Title: GrpE protein homolog 1, mitochondrial (Mge1) in Arabidopsis thaliana

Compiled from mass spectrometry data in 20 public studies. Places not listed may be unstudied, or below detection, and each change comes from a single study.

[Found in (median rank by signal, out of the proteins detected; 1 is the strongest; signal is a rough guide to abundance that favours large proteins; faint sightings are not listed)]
• cell suspension culture  #460 of 4800 (1 study)
• mature pollen  #910 of 3700 (1 study)
• cultured cells  #1300 of 3500 (3 studies, 390 to 2600)
• whole plant  #2400 of 7700 (2 studies, 2100 to 2600)
• root  #3000 of 6200 (2 studies, 2400 to 3500)
• seedling  #3100 of 6000 (6 studies, 1400 to 4000)
• leaf  #2900 of 4300 (1 study)

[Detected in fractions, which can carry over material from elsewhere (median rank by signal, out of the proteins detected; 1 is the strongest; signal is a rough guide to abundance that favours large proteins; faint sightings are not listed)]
• cell suspension culture, soluble fraction  #1100 of 6000 (1 study)

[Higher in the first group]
• ciaf1-1 mutant vs wild type Col-0 — leaves of mature rosette of Arabidopsis thaliana — 1.3x (n=2)
• imbibed (48 h) vs after-ripened seeds, monosomal fraction — seeds of Arabidopsis thaliana accession Cvi-0 — 5.4x (n=3)

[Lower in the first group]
• 24 h white light vs 0 h (etiolated) — whole seedlings of Arabidopsis thaliana Col-0 grown 3 days in the dark — 1.7x (n=3)
• 72 h white light vs 0 h (etiolated) — whole seedlings of Arabidopsis thaliana Col-0 grown 3 days in the dark — 1.6x (n=3)
• 96 h white light vs 0 h (etiolated) — whole seedlings of Arabidopsis thaliana Col-0 grown 3 days in the dark — 1.6x (n=3)
• carbon starvation vs control with carbon, in atg5 knockout — Arabidopsis thaliana plants — 1.7x (n=4)
• carbon starvation vs control with carbon, in atg7 knockout — Arabidopsis thaliana plants — 1.9x (n=4)
• carbon starvation vs control with carbon, in atg8 nine-gene mutant — Arabidopsis thaliana plants — 1.6x (n=4)

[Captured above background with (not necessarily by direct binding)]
• mRACE pull-down of MTF-labelled mitochondria vs wild-type negative control, root cultures — mRACE affinity purifications from Arabidopsis thaliana root cultures — 2.8x (n=3)